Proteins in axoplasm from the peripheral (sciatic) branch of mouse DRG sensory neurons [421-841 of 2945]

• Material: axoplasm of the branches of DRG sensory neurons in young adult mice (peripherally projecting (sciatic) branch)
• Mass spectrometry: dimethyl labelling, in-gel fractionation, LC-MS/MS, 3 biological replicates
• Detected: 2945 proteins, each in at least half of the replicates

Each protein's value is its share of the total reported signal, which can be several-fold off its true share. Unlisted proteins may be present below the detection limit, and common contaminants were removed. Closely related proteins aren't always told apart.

421. Ca2 Carbonic anhydrase 2 [340 ppm]
422. Stat3 Signal transducer and activator of transcription 3 [340 ppm]
423. Dnm1l Dynamin-1-like protein [340 ppm]
424. Fsd1 Fibronectin type III and SPRY domain-containing protein 1 [340 ppm]
425. Plin3 Perilipin-3 [330 ppm]
426. Dynll2 Dynein light chain 2, cytoplasmic [330 ppm]
427. Cav1 Caveolin-1 [330 ppm]
428. Ndrg2 Protein NDRG2 [330 ppm]
429. Capza2 F-actin-capping protein subunit alpha-2 [330 ppm]
430. Necap1 Adaptin ear-binding coat-associated protein 1 [330 ppm]
431. Elob Elongin-B [330 ppm]
432. Eno3 Beta-enolase [330 ppm]
433. Aldh9a1 4-trimethylaminobutyraldehyde dehydrogenase [330 ppm]
434. ENSMUSP00000019939 [320 ppm]
435. Prepl Prolyl endopeptidase-like [320 ppm]
436. Vps29 Vacuolar protein sorting-associated protein 29 [320 ppm]
437. Psmd13 26S proteasome non-ATPase regulatory subunit 13 [320 ppm]
438. ENSMUSP00000104321 [320 ppm]
439. Sh3bgrl3 SH3 domain-binding glutamic acid-rich-like protein 3 [320 ppm]
440. Calr Calreticulin [320 ppm]
441. Isyna1 Inositol-3-phosphate synthase 1 [320 ppm]
442. Cab39l Calcium-binding protein 39-like [320 ppm]
443. Amph Amphiphysin [320 ppm]
444. Pfn2 Profilin-2 [320 ppm]
445. Cavin2 Caveolae-associated protein 2 [320 ppm]
446. Nt5c 5'(3')-deoxyribonucleotidase, cytosolic type [320 ppm]
447. Eif5a Eukaryotic translation initiation factor 5A-1 [310 ppm]
448. Dctn1 Dynactin subunit 1 [310 ppm]
449. Fis1 Mitochondrial fission 1 protein [310 ppm]
450. Atp6v1h V-type proton ATPase subunit H [310 ppm]
451. Cops2 COP9 signalosome complex subunit 2 [310 ppm]
452. Pdxk Pyridoxal kinase [310 ppm]
453. Etf1 Eukaryotic peptide chain release factor subunit 1 [310 ppm]
454. Eef1b Elongation factor 1-beta [300 ppm]
455. Glul Glutamine synthetase [300 ppm]
456. Septin8 Septin-8 [300 ppm]
457. ENSMUSP00000113117 [300 ppm]
458. Trim2 Tripartite motif-containing protein 2 [300 ppm]
459. Nfasc Neurofascin [300 ppm]
460. Dpp3 Dipeptidyl peptidase 3 [300 ppm]
461. Hnrnpa1 Heterogeneous nuclear ribonucleoprotein A1 [300 ppm]
462. Gpd1l Glycerol-3-phosphate dehydrogenase 1-like protein [300 ppm]
463. Pygm Glycogen phosphorylase, muscle form [300 ppm]
464. Bpnt1 3'(2'),5'-bisphosphate nucleotidase 1 [300 ppm]
465. Hdgf Hepatoma-derived growth factor [300 ppm]
466. Fkbp1a Peptidyl-prolyl cis-trans isomerase FKBP1A [300 ppm]
467. Pfkp ATP-dependent 6-phosphofructokinase, platelet type [300 ppm]
468. Aacs Acetoacetyl-CoA synthetase [300 ppm]
469. ENSMUSP00000100214 [300 ppm]
470. Eif4a1 Eukaryotic initiation factor 4A-I [290 ppm]
471. Sucla2 Succinate--CoA ligase [ADP-forming] subunit beta, mitochondrial [290 ppm, seen in 2 of 3]
472. Psmb7 Proteasome subunit beta type-7 [290 ppm]
473. Tmod2 Tropomodulin-2 [290 ppm]
474. Lasp1 LIM and SH3 domain protein 1 [290 ppm]
475. Ptges3 Prostaglandin E synthase 3 [290 ppm]
476. Lgi3 Leucine-rich repeat LGI family member 3 [290 ppm]
477. Ap2b1 AP-2 complex subunit beta [290 ppm]
478. Pzp Pregnancy zone protein [290 ppm]
479. Rpl26 Large ribosomal subunit protein uL24 [290 ppm]
480. Nampt Nicotinamide phosphoribosyltransferase [290 ppm]
481. Gclm Glutamate--cysteine ligase regulatory subunit [280 ppm]
482. Sgce Epsilon-sarcoglycan [280 ppm]
483. G6pdx Glucose-6-phosphate 1-dehydrogenase X [280 ppm]
484. Napg Gamma-soluble NSF attachment protein [280 ppm]
485. ENSMUSP00000136557 [280 ppm]
486. ENSMUSP00000122404 [280 ppm]
487. Ube2m NEDD8-conjugating enzyme Ubc12 [280 ppm]
488. Tbce Tubulin-specific chaperone E [280 ppm, seen in 2 of 3]
489. Bag3 BAG family molecular chaperone regulator 3 [270 ppm]
490. Tax1bp3 Tax1-binding protein 3 [270 ppm]
491. Rpl5 Large ribosomal subunit protein uL18 [270 ppm]
492. Rplp2 Large ribosomal subunit protein P2 [270 ppm]
493. Arpc5 Actin-related protein 2/3 complex subunit 5 [270 ppm]
494. Psmc5 26S proteasome regulatory subunit 8 [270 ppm]
495. Itih2 Inter-alpha-trypsin inhibitor heavy chain H2 [270 ppm]
496. Map6 Microtubule-associated protein 6 [270 ppm]
497. Tbcb Tubulin-folding cofactor B [270 ppm]
498. Cnrip1 CB1 cannabinoid receptor-interacting protein 1 [260 ppm]
499. Sgta Small glutamine-rich tetratricopeptide repeat-containing protein alpha [260 ppm]
500. Eloc Elongin-C [260 ppm]
501. Gabarapl2 Gamma-aminobutyric acid receptor-associated protein-like 2 [260 ppm]
502. ENSMUSP00000062392 [260 ppm]
503. Gsr Glutathione reductase, mitochondrial [260 ppm]
504. Psmc2 26S proteasome regulatory subunit 7 [260 ppm]
505. ENSMUSP00000133855 [260 ppm]
506. ENSMUSP00000076093 [250 ppm]
507. Dctn3 Dynactin subunit 3 [250 ppm]
508. Fhl1 Four and a half LIM domains protein 1 [250 ppm]
509. Dnm3 Dynamin-3 [250 ppm]
510. Isoc1 Isochorismatase domain-containing protein 1 [250 ppm]
511. Ddx39b Spliceosome RNA helicase Ddx39b [250 ppm]
512. Apoh Beta-2-glycoprotein 1 [250 ppm]
513. Cspg4 Chondroitin sulfate proteoglycan 4 [250 ppm]
514. Cnn3 Calponin-3 [250 ppm]
515. Bsg Basigin [250 ppm]
516. Actr1b Beta-centractin [250 ppm]
517. Serpinh1 Serpin H1 [240 ppm]
518. Cse1l Exportin-2 [240 ppm]
519. Map7d2 MAP7 domain-containing protein 2 [240 ppm]
520. Bzw1 eIF5-mimic protein 2 [240 ppm]
521. Psmb4 Proteasome subunit beta type-4 [240 ppm]
522. Mat2a S-adenosylmethionine synthase isoform type-2 [240 ppm]
523. Pcyt2 Ethanolamine-phosphate cytidylyltransferase [240 ppm]
524. Hk1 Hexokinase-1 [240 ppm]
525. ENSMUSP00000138250 [240 ppm]
526. Aldh1l1 Cytosolic 10-formyltetrahydrofolate dehydrogenase [240 ppm]
527. Rpl12 Large ribosomal subunit protein uL11 [240 ppm]
528. P4hb Protein disulfide-isomerase [240 ppm]
529. Agrn Agrin [240 ppm]
530. Rad23b UV excision repair protein RAD23 homolog B [240 ppm]
531. Islr Immunoglobulin superfamily containing leucine-rich repeat protein [240 ppm]
532. Plaa Phospholipase A-2-activating protein [240 ppm]
533. Map2k1 Dual specificity mitogen-activated protein kinase kinase 1 [240 ppm]
534. Blmh Bleomycin hydrolase [230 ppm]
535. Sfpq Splicing factor, proline- and glutamine-rich [230 ppm]
536. Nutf2 Nuclear transport factor 2 [230 ppm]
537. Snx6 Sorting nexin-6 [230 ppm]
538. Coro1c Coronin-1C [230 ppm]
539. Serpinb1a Leukocyte elastase inhibitor A [230 ppm]
540. Pgp Glycerol-3-phosphate phosphatase [230 ppm]
541. Lap3 Cytosol aminopeptidase [230 ppm]
542. Plxdc2 Plexin domain-containing protein 2 [230 ppm]
543. Col1a1 Collagen alpha-1(I) chain [230 ppm]
544. Aco1 Cytoplasmic aconitate hydratase [230 ppm]
545. C4bpa C4b-binding protein [230 ppm]
546. Serpinc1 Antithrombin-III [230 ppm]
547. Itgb4 Integrin beta-4 [230 ppm]
548. Vsnl1 Visinin-like protein 1 [230 ppm]
549. Ddb1 DNA damage-binding protein 1 [230 ppm]
550. Sh3gl2 Endophilin-A1 [230 ppm]
551. Rida 2-iminobutanoate/2-iminopropanoate deaminase [230 ppm]
552. Nol3 Nucleolar protein 3 [230 ppm]
553. Qki KH domain-containing RNA-binding protein QKI [230 ppm]
554. ENSMUSP00000106489 [220 ppm]
555. Arcn1 Coatomer subunit delta [220 ppm]
556. Eif5 Eukaryotic translation initiation factor 5 [220 ppm]
557. Ap1b1 AP-1 complex subunit beta-1 [220 ppm]
558. Dpep1 Dipeptidase 1 [220 ppm]
559. ENSMUSP00000092210 [220 ppm]
560. Aak1 AP2-associated protein kinase 1 [220 ppm]
561. ENSMUSP00000024974 [220 ppm]
562. Api5 Apoptosis inhibitor 5 [220 ppm]
563. Mtpn Myotrophin [220 ppm]
564. ENSMUSP00000119275 [220 ppm]
565. Psmb3 Proteasome subunit beta type-3 [220 ppm]
566. Arl3 ADP-ribosylation factor-like protein 3 [220 ppm]
567. ENSMUSP00000067867 [220 ppm]
568. Zyx Zyxin [220 ppm]
569. Gnb1 Guanine nucleotide-binding protein G(I)/G(S)/G(T) subunit beta-1 [220 ppm]
570. Nedd8 Ubiquitin-like protein NEDD8 [220 ppm]
571. Tom1l2 TOM1-like protein 2 [220 ppm]
572. Bin1 Myc box-dependent-interacting protein 1 [210 ppm]
573. Psmd6 26S proteasome non-ATPase regulatory subunit 6 [210 ppm]
574. Ephx2 Bifunctional epoxide hydrolase 2 [210 ppm]
575. Calb2 Calretinin [210 ppm]
576. Gc Vitamin D-binding protein [210 ppm]
577. Asl Argininosuccinate lyase [210 ppm]
578. Myl6 Myosin light polypeptide 6 [210 ppm]
579. Nqo2 Ribosyldihydronicotinamide dehydrogenase [quinone] [210 ppm]
580. Hmgcs1 Hydroxymethylglutaryl-CoA synthase, cytoplasmic [210 ppm]
581. Add2 Beta-adducin [210 ppm]
582. Mcam Cell surface glycoprotein MUC18 [210 ppm]
583. Rps3a Small ribosomal subunit protein eS1 [210 ppm]
584. Actn1 Alpha-actinin-1 [210 ppm]
585. Cfb Complement factor B [210 ppm]
586. Cyrib CYFIP-related Rac1 interactor B [210 ppm]
587. Gnaq Guanine nucleotide-binding protein G(q) subunit alpha [210 ppm]
588. H2bc18/H2bc7/H2bc12/… Histone H2B type 2-B [210 ppm]
589. Ppp5c Serine/threonine-protein phosphatase 5 [200 ppm]
590. Chordc1 Cysteine and histidine-rich domain-containing protein 1 [200 ppm]
591. Hmgb2 High mobility group protein B2 [200 ppm]
592. Cops5 COP9 signalosome complex subunit 5 [200 ppm]
593. Nono Non-POU domain-containing octamer-binding protein [200 ppm]
594. Apex1 DNA repair nuclease/redox regulator APEX1 [200 ppm]
595. Ube2i SUMO-conjugating enzyme UBC9 [200 ppm]
596. Akr1e2 1,5-anhydro-D-fructose reductase [200 ppm]
597. Mtap S-methyl-5'-thioadenosine phosphorylase [200 ppm]
598. S100b Protein S100-B [200 ppm]
599. Ces1c Carboxylesterase 1C [200 ppm]
600. Lyz2 Lysozyme C-2 [200 ppm]
601. Pcbp2 Poly(rC)-binding protein 2 [200 ppm]
602. ENSMUSP00000110073 [200 ppm]
603. Serping1 Plasma protease C1 inhibitor [200 ppm]
604. Cops6 COP9 signalosome complex subunit 6 [200 ppm]
605. Vps25 Vacuolar protein-sorting-associated protein 25 [200 ppm]
606. Hspa5 Endoplasmic reticulum chaperone BiP [200 ppm]
607. Appl1 DCC-interacting protein 13-alpha [200 ppm]
608. Dhdh Trans-1,2-dihydrobenzene-1,2-diol dehydrogenase [190 ppm]
609. Eif3j1/Eif3j2 Eukaryotic translation initiation factor 3 subunit J-A [190 ppm]
610. Copb2 Coatomer subunit beta' [190 ppm]
611. Nedd4 E3 ubiquitin-protein ligase NEDD4 [190 ppm]
612. Rab14 Ras-related protein Rab-14 [190 ppm]
613. ENSMUSP00000128997 [190 ppm]
614. Ap2m1 AP-2 complex subunit mu [190 ppm]
615. Asrgl1 Isoaspartyl peptidase/L-asparaginase [190 ppm]
616. Paics Bifunctional phosphoribosylaminoimidazole carboxylase/phosphoribosylaminoimidazole succinocarboxamide synthetase [190 ppm]
617. Ube2k Ubiquitin-conjugating enzyme E2 K [190 ppm]
618. Cavin3 Caveolae-associated protein 3 [190 ppm]
619. Atp1b3 Sodium/potassium-transporting ATPase subunit beta-3 [190 ppm]
620. Cpne3 Copine-3 [190 ppm]
621. Gnai2 Guanine nucleotide-binding protein G(i) subunit alpha-2 [190 ppm]
622. Pak2 Serine/threonine-protein kinase PAK 2 [190 ppm]
623. RTRAF RNA transcription, translation and transport factor protein [190 ppm]
624. ENSMUSP00000132780 [190 ppm]
625. Napb Beta-soluble NSF attachment protein [190 ppm]
626. Pip4k2a Phosphatidylinositol 5-phosphate 4-kinase type-2 alpha [190 ppm]
627. Rps20 Small ribosomal subunit protein uS10 [190 ppm]
628. Prkar2b cAMP-dependent protein kinase type II-beta regulatory subunit [190 ppm]
629. Hsp90b1 Endoplasmin [190 ppm]
630. Syn1 Synapsin-1 [190 ppm]
631. Twf1 Twinfilin-1 [190 ppm]
632. Stmn2 Stathmin-2 [190 ppm]
633. Iah1 Isoamyl acetate-hydrolyzing esterase 1 homolog [190 ppm]
634. Fsd1l FSD1-like protein [190 ppm]
635. Arhgap1 Rho GTPase-activating protein 1 [180 ppm]
636. Txndc17 Thioredoxin domain-containing protein 17 [180 ppm]
637. Ap2a2 AP-2 complex subunit alpha-2 [180 ppm]
638. Inpp1 Inositol polyphosphate 1-phosphatase [180 ppm]
639. Alad Delta-aminolevulinic acid dehydratase [180 ppm]
640. Uap1l1 UDP-N-acetylhexosamine pyrophosphorylase-like protein 1 [180 ppm]
641. Nes Nestin [180 ppm]
642. Tardbp TAR DNA-binding protein 43 [180 ppm]
643. Stk39 STE20/SPS1-related proline-alanine-rich protein kinase [180 ppm]
644. Eml1 Echinoderm microtubule-associated protein-like 1 [180 ppm]
645. Picalm Phosphatidylinositol-binding clathrin assembly protein [180 ppm]
646. Apeh Acylamino-acid-releasing enzyme [180 ppm]
647. Slc44a2 Choline transporter-like protein 2 [180 ppm]
648. Plcb3 1-phosphatidylinositol 4,5-bisphosphate phosphodiesterase beta-3 [170 ppm]
649. Oxsr1 Serine/threonine-protein kinase OSR1 [170 ppm]
650. Rap1gds1 Rap1 GTPase-GDP dissociation stimulator 1 [170 ppm]
651. Rps13 Small ribosomal subunit protein uS15 [170 ppm]
652. Blvra Biliverdin reductase A [170 ppm]
653. Atp6v1d V-type proton ATPase subunit D [170 ppm]
654. ENSMUSP00000112551 [170 ppm]
655. Psmc1 26S proteasome regulatory subunit 4 [170 ppm]
656. Eea1 Early endosome antigen 1 [170 ppm]
657. Plpbp Pyridoxal phosphate homeostasis protein [170 ppm]
658. Dynll1 Dynein light chain 1, cytoplasmic [170 ppm]
659. Psmd7 26S proteasome non-ATPase regulatory subunit 7 [170 ppm]
660. ENSMUSP00000026551 [170 ppm]
661. ENSMUSP00000100206 [170 ppm]
662. Farsb Phenylalanine--tRNA ligase beta subunit [170 ppm]
663. Hnrnpa0 Heterogeneous nuclear ribonucleoprotein A0 [170 ppm]
664. Drp2 Dystrophin-related protein 2 [160 ppm]
665. Rab2a Ras-related protein Rab-2A [160 ppm]
666. ENSMUSP00000048469 [160 ppm]
667. Marcks Myristoylated alanine-rich C-kinase substrate [160 ppm]
668. Psmd1 26S proteasome non-ATPase regulatory subunit 1 [160 ppm]
669. ENSMUSP00000092002 [160 ppm]
670. H4c1 Histone H4 [160 ppm]
671. ENSMUSP00000039633 [160 ppm]
672. Lrsam1 E3 ubiquitin-protein ligase LRSAM1 [160 ppm]
673. Copb1 Coatomer subunit beta [160 ppm]
674. Gstt1 Glutathione S-transferase theta-1 [160 ppm]
675. Lancl1 Glutathione S-transferase LANCL1 [160 ppm]
676. Purb Transcriptional regulator protein Pur-beta [160 ppm]
677. Ube2o (E3-independent) E2 ubiquitin-conjugating enzyme UBE2O [160 ppm]
678. Atox1 Copper transport protein ATOX1 [160 ppm]
679. Col18a1 Collagen alpha-1(XVIII) chain [160 ppm]
680. Eif2s1 Eukaryotic translation initiation factor 2 subunit 1 [160 ppm]
681. Ctbp1 C-terminal-binding protein 1 [160 ppm]
682. Fah Fumarylacetoacetase [160 ppm]
683. Sae1 SUMO-activating enzyme subunit 1 [160 ppm]
684. Grb2 Growth factor receptor-bound protein 2 [160 ppm]
685. Napa Alpha-soluble NSF attachment protein [160 ppm]
686. Fnta Protein farnesyltransferase/geranylgeranyltransferase type-1 subunit alpha [160 ppm]
687. ENSMUSP00000100216 [160 ppm]
688. Sh3bgrl Adapter Sh3bgrl [160 ppm]
689. ENSMUSP00000073695 [160 ppm]
690. ENSMUSP00000044004 [160 ppm]
691. ENSMUSP00000136363 [160 ppm]
692. Rtcb RNA-splicing ligase RtcB homolog [160 ppm]
693. ENSMUSP00000005057 [150 ppm]
694. Cdv3 Protein CDV3 [150 ppm]
695. Septin5 Septin-5 [150 ppm]
696. Gnao1 Guanine nucleotide-binding protein G(o) subunit alpha [150 ppm]
697. Hnrnpl Heterogeneous nuclear ribonucleoprotein L [150 ppm]
698. Phf24 PHD finger protein 24 [150 ppm]
699. Mvk Mevalonate kinase [150 ppm]
700. Itpa Inosine triphosphate pyrophosphatase [150 ppm]
701. Hnrnpu Heterogeneous nuclear ribonucleoprotein U [150 ppm]
702. Cops3 COP9 signalosome complex subunit 3 [150 ppm]
703. Aarsd1 Alanyl-tRNA editing protein Aarsd1 [150 ppm]
704. Cdc37 Hsp90 co-chaperone Cdc37 [150 ppm]
705. ENSMUSP00000102381 [150 ppm]
706. Vps26b Vacuolar protein sorting-associated protein 26B [150 ppm]
707. Atp5f1b ATP synthase F(1) complex catalytic subunit beta, mitochondrial [150 ppm]
708. Tubb6 Tubulin beta-6 chain [150 ppm]
709. Cars1 Cysteine--tRNA ligase, cytoplasmic [150 ppm]
710. Rps18 Small ribosomal subunit protein uS13 [150 ppm]
711. Ykt6 Synaptobrevin homolog YKT6 [150 ppm]
712. Ist1 IST1 homolog [150 ppm]
713. Eif4e Eukaryotic translation initiation factor 4E [150 ppm]
714. Brox BRO1 domain-containing protein BROX [150 ppm]
715. Cstb Cystatin-B [150 ppm]
716. Agfg1 Arf-GAP domain and FG repeat-containing protein 1 [150 ppm]
717. Bcas1 Breast carcinoma-amplified sequence 1 homolog [150 ppm]
718. Ap1m1 AP-1 complex subunit mu-1 [150 ppm]
719. Acyp1 Acylphosphatase-1 [150 ppm]
720. Atp1a1 Sodium/potassium-transporting ATPase subunit alpha-1 [150 ppm]
721. Dync1i1 Cytoplasmic dynein 1 intermediate chain 1 [150 ppm]
722. Nqo1 NAD(P)H dehydrogenase [quinone] 1 [150 ppm]
723. Phyhipl Phytanoyl-CoA hydroxylase-interacting protein-like [140 ppm]
724. Twf2 Twinfilin-2 [140 ppm]
725. Ptgr2 Prostaglandin reductase 2 [140 ppm]
726. Mpp1 55 kDa erythrocyte membrane protein [140 ppm]
727. ENSMUSP00000038755 [140 ppm]
728. Plg Plasminogen [140 ppm]
729. Kpna4 Importin subunit alpha-3 [140 ppm]
730. Pgam2 Phosphoglycerate mutase 2 [140 ppm]
731. Trim28 Transcription intermediary factor 1-beta [140 ppm]
732. Psmc3 26S proteasome regulatory subunit 6A [140 ppm]
733. Acyp2 Acylphosphatase-2 [140 ppm]
734. Cycs Cytochrome c, somatic [140 ppm]
735. Cd81 CD81 antigen [140 ppm]
736. Grhpr Glyoxylate reductase/hydroxypyruvate reductase [140 ppm]
737. Tsnax Translin-associated protein X [140 ppm]
738. Dnajb4 DnaJ homolog subfamily B member 4 [140 ppm]
739. Ppp2r2a Serine/threonine-protein phosphatase 2A 55 kDa regulatory subunit B alpha isoform [140 ppm]
740. Itih5 Inter-alpha-trypsin inhibitor heavy chain H5 [140 ppm]
741. Nek7 Serine/threonine-protein kinase Nek7 [140 ppm]
742. Ttll12 Tubulin--tyrosine ligase-like protein 12 [140 ppm]
743. Tollip Toll-interacting protein [140 ppm]
744. Chmp3 Charged multivesicular body protein 3 [140 ppm]
745. Dusp3 Dual specificity protein phosphatase 3 [140 ppm]
746. S100a4 Protein S100-A4 [140 ppm]
747. Snca Alpha-synuclein [140 ppm]
748. Ddx1 ATP-dependent RNA helicase DDX1 [140 ppm]
749. ENSMUSP00000100222 [140 ppm]
750. Aip AH receptor-interacting protein [140 ppm]
751. Sult4a1 Sulfotransferase 4A1 [140 ppm]
752. RtcA RNA 3'-terminal phosphate cyclase [140 ppm]
753. Ap3s2 AP-3 complex subunit sigma-2 [140 ppm]
754. Pdap1 28 kDa heat- and acid-stable phosphoprotein [140 ppm]
755. Th Tyrosine 3-monooxygenase [140 ppm]
756. Rnf14 E3 ubiquitin-protein ligase RNF14 [140 ppm]
757. Akr7a2 Aflatoxin B1 aldehyde reductase member 2 [140 ppm]
758. Psmc6 26S proteasome regulatory subunit 10B [130 ppm]
759. Tbca Tubulin-specific chaperone A [130 ppm, seen in 2 of 3]
760. Xpo1 Exportin-1 [130 ppm]
761. Gbp2 Guanylate-binding protein 2 [130 ppm]
762. Uba3 NEDD8-activating enzyme E1 catalytic subunit [130 ppm]
763. Fbln5 Fibulin-5 [130 ppm]
764. Cryz Quinone oxidoreductase [130 ppm]
765. Prmt1 Protein arginine N-methyltransferase 1 [130 ppm]
766. Gnas Guanine nucleotide-binding protein G(s) subunit alpha isoforms short [130 ppm]
767. Plekhb1 Pleckstrin homology domain-containing family B member 1 [130 ppm]
768. Pfdn2 Prefoldin subunit 2 [130 ppm]
769. Aprt Adenine phosphoribosyltransferase [130 ppm]
770. Prdx3 Thioredoxin-dependent peroxide reductase, mitochondrial [130 ppm]
771. Hgs Hepatocyte growth factor-regulated tyrosine kinase substrate [130 ppm]
772. Acat1 Acetyl-CoA acetyltransferase, mitochondrial [130 ppm]
773. Ppp3r1 Calcineurin subunit B type 1 [130 ppm]
774. Ass1 Argininosuccinate synthase [130 ppm]
775. Tra2b Transformer-2 protein homolog beta [130 ppm]
776. Naca Nascent polypeptide-associated complex subunit alpha [130 ppm]
777. Flna Filamin-A [130 ppm]
778. Ube2v1 Ubiquitin-conjugating enzyme E2 variant 1 [130 ppm]
779. Aamdc Mth938 domain-containing protein [130 ppm]
780. Eif3f Eukaryotic translation initiation factor 3 subunit F [130 ppm]
781. Ppme1 Protein phosphatase methylesterase 1 [130 ppm]
782. Nans N-acetylneuraminate-9-phosphate synthase [130 ppm]
783. Pin1 Peptidyl-prolyl cis-trans isomerase NIMA-interacting 1 [130 ppm]
784. Vps36 Vacuolar protein-sorting-associated protein 36 [130 ppm]
785. Csnk2a1 Casein kinase II subunit alpha [130 ppm]
786. Ptbp1 Polypyrimidine tract-binding protein 1 [130 ppm]
787. Snrpb/Snrpn Small nuclear ribonucleoprotein-associated protein B [130 ppm]
788. Atp5f1a ATP synthase F(1) complex subunit alpha, mitochondrial [130 ppm]
789. Ciapin1 Anamorsin [130 ppm]
790. Ufd1 Ubiquitin recognition factor in ER-associated degradation protein 1 [130 ppm]
791. Snx5 Sorting nexin-5 [130 ppm]
792. Gmpr GMP reductase 1 [130 ppm]
793. Ap2s1 AP-2 complex subunit sigma [130 ppm]
794. Nae1 NEDD8-activating enzyme E1 regulatory subunit [130 ppm]
795. Pdcd6 Programmed cell death protein 6 [130 ppm]
796. Oxr1 Oxidation resistance protein 1 [130 ppm]
797. Itga6 Integrin alpha-6 [130 ppm]
798. Camk2d Calcium/calmodulin-dependent protein kinase type II subunit delta [120 ppm]
799. Pafah1b3 Platelet-activating factor acetylhydrolase IB subunit alpha1 [120 ppm]
800. Gyg1 Glycogenin-1 [120 ppm]
801. Srm Spermidine synthase [120 ppm]
802. Arhgdib Rho GDP-dissociation inhibitor 2 [120 ppm]
803. ENSMUSP00000002572 [120 ppm]
804. Rps17 Small ribosomal subunit protein eS17 [120 ppm]
805. Septin2 Septin-2 [120 ppm]
806. Acaa2 3-ketoacyl-CoA thiolase, mitochondrial [120 ppm]
807. Tsn Translin [120 ppm]
808. Dcps m7GpppX diphosphatase [120 ppm]
809. Lypla2 Acyl-protein thioesterase 2 [120 ppm]
810. Casq1 Calsequestrin-1 [120 ppm]
811. Fabp3 Fatty acid-binding protein, heart [120 ppm]
812. Wbp2 WW domain-binding protein 2 [120 ppm]
813. Ctnna1 Catenin alpha-1 [120 ppm]
814. ENSMUSP00000006027 [120 ppm]
815. Tpp2 Tripeptidyl-peptidase 2 [120 ppm]
816. Mapre3 Microtubule-associated protein RP/EB family member 3 [120 ppm]
817. Psmd3 26S proteasome non-ATPase regulatory subunit 3 [120 ppm]
818. Dnajc8 DnaJ homolog subfamily C member 8 [120 ppm]
819. ENSMUSP00000034946 [120 ppm]
820. Rpl30 Large ribosomal subunit protein eL30 [120 ppm]
821. Q91V76 Ester hydrolase C11orf54 homolog [120 ppm]
822. Gpc6 Glypican-6 [120 ppm]
823. Ppm1f Protein phosphatase 1F [120 ppm]
824. Kng1 Kininogen-1 [120 ppm]
825. Gltp Glycolipid transfer protein [120 ppm]
826. Ctnnal1 Alpha-catulin [120 ppm]
827. Eif3h Eukaryotic translation initiation factor 3 subunit H [120 ppm]
828. Kif21a Kinesin-like protein KIF21A [120 ppm]
829. Rps5 Small ribosomal subunit protein uS7 [120 ppm]
830. Sntb1 Beta-1-syntrophin [120 ppm]
831. Ptgr1 Prostaglandin reductase 1 [120 ppm]
832. Npm1 Nucleophosmin [120 ppm]
833. Hnrnpf Heterogeneous nuclear ribonucleoprotein F [120 ppm]
834. Rps16 Small ribosomal subunit protein uS9 [120 ppm]
835. Lztfl1 Leucine zipper transcription factor-like protein 1 [120 ppm]
836. Ank3 Ankyrin-3 [120 ppm]
837. Adsl Adenylosuccinate lyase [120 ppm]
838. Cops8 COP9 signalosome complex subunit 8 [120 ppm]
839. Enoph1 Enolase-phosphatase E1 [120 ppm]
840. ENSMUSP00000110673 [120 ppm, seen in 2 of 3]
841. Fhl2 Four and a half LIM domains protein 2 [120 ppm]